Title: CELE_F53B1.4 – dTDP-D-glucose 4,6-dehydratase, Caenorhabditis elegans [Q20697]

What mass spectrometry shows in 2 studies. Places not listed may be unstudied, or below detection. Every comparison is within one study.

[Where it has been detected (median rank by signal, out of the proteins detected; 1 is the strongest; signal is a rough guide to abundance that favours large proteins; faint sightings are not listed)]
• larva; #720 of 3300 (1 study)
• young adult; #2600 of 4900 (1 study)

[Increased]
• L3 larvae (exiting dauer) vs dauer larvae [whole daf-2(e1370) mutant Caenorhabditis elegans larvae]: 84x (n=3)